Escherichia coli plsB – Glycerol-3-phosphate acyltransferase

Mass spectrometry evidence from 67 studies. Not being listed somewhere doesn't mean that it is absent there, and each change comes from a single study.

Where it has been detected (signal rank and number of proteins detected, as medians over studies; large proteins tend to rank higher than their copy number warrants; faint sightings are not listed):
cultured cells (Escherichia coli with Escherichia virus T7)	#320 of 2700 (1 study)
cultured cells	#590 of 1800 (55 studies, middle half 400 to 660)
cultured cells (Escherichia coli with Piromyces finnis)	#620 of 1600 (1 study)
biofilm	#760 of 2100 (2 studies, 700 to 820)
cultured cells (Escherichia coli with Eggerthella lenta)	#630 of 1300 (1 study)
adhered cells	#710 of 1000 (1 study)
cultured cells (Escherichia coli with Escherichia phage hildybeyeler)	#1100 of 2400 (1 study)

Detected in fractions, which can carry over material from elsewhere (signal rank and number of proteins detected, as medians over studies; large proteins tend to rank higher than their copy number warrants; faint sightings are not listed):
cultured cells, membrane vesicles, gradient fraction 4	#21 of 2000 (1 study)
cultured cells, membrane vesicles, gradient fraction 5	#23 of 2000 (1 study)
cultured cells, membrane vesicles, gradient fraction 3	#30 of 1600 (1 study)
cultured cells, membrane vesicles, gradient fraction 6	#36 of 2000 (1 study)
cultured cells, membrane vesicles, gradient fraction 7	#82 of 2000 (1 study)
cultured cells, Tris/SDS-soluble fraction	#49 of 650 (1 study)
cultured cells, membranes	#90 of 1600 (2 studies, 49 to 130)
cultured cells, protein aggregates	#220 of 2400 (1 study)
cultured cells, membrane vesicles, gradient fraction 8	#200 of 2000 (1 study)
cultured cells, Tris/Triton X-100-soluble fraction	#150 of 820 (1 study)
cultured cells, inclusion bodies	#230 of 1100 (1 study)
cultured cells, insoluble fraction	#450 of 2000 (2 studies, 300 to 600)

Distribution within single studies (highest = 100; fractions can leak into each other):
fractions of cultured cells: membrane vesicles, gradient fraction 4 100, membrane vesicles, gradient fraction 3 81, membrane vesicles, gradient fraction 5 77, membrane vesicles, gradient fraction 6 52, down to membrane vesicles 21
fractions of cultured cells: Tris/SDS-soluble fraction 100, Tris/Triton X-100-soluble fraction 34

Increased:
Escherichia coli W3110 Δrha cells carrying a rhamnose-inducible expression vector, grown in LB; periplasmic hGH production (DsbA signal peptide) vs empty vector: 2× (n=3)
Escherichia coli W3110 Δrha cells carrying a rhamnose-inducible expression vector, grown in LB; periplasmic hGH production (Hbp signal peptide) vs empty vector: 2.2× (n=3)
Escherichia coli W3110 Δrha cells carrying a rhamnose-inducible expression vector, grown in LB; periplasmic hGH production (OmpA signal peptide) vs empty vector: 2.6× (n=3)
Escherichia coli W3110 Δrha cells carrying a rhamnose-inducible expression vector, grown in LB; periplasmic hGH production (PhoA signal peptide) vs empty vector: 1.6× (n=3)
Escherichia coli K-12 MG1655 cells grown in Gutnick minimal medium and nitrogen-starved for 24 h; hfq deletion vs wild type: 2.3× (n=3)
Escherichia coli cells grown in M9 minimal medium; glucose plus casamino acids vs glucose only, strain LY177: 2× (n=3)
Escherichia coli BLR(DE3) cells grown in Luria Bertani broth; stationary phase (22 h) vs exponential phase (3 h): 1.8× (n=5)
human SNU-C5 colorectal cancer cells; EPEC-1 infection (2 h) vs uninfected: 7.6× (n=2)
human SNU-C5 colorectal cancer cells; EPEC-2 infection (2 h) vs uninfected: 6.4× (n=2)
human SNU-C5 colorectal cancer cells; EPEC-1 TirAA infection (2 h) vs uninfected: 9.9× (n=2)

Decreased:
Escherichia coli K-12 cells growing in LB; 90 min outgrowth vs stationary phase (0 min): 4.3× (n=2)
OOPS interphase (protein-RNA adducts) from UV-cross-linked Escherichia coli K-12 DH5α cells grown in M9LB medium; early stationary phase vs exponential phase: 1.5× (n=3)
Escherichia coli cells grown in M9 minimal medium; strain LY177 vs strain BW25113, both in glucose: 2.2× (n=3)
soluble fraction of E. coli delta metC cells grown in minimal medium to stationary phase; Resc4 expression vs natural metC expression: 1.6× (n=3)
engineered E. coli strain MX203 cultures; 0.5 mM IPTG vs no IPTG, phaB plasmid: 1.8× (n=3)

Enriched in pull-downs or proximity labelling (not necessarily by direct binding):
anti-FLAG pull-downs of peptidisc-reconstituted membrane proteome from Escherichia coli K-12 cells; SecY-SPA pull-down vs control pull-down: quantified only in SecY bait (n=3)
photoaffinity probe streptavidin pull-downs from Escherichia coli K-12 lysate; phosphohistidine analog probe pull-down vs methyl control probe pull-down: 22× (n=3)

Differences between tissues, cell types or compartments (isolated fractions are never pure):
Escherichia coli K-12 MG1655 cells grown in LB to early stationary phase; Tris/Triton X-100-soluble fraction vs Tris-soluble fraction: quantified only in Triton-soluble (n=3)
Escherichia coli K-12 MG1655 cells grown in LB to early stationary phase; Tris/SDS-soluble fraction vs Tris-soluble fraction: quantified only in SDS-soluble (n=3)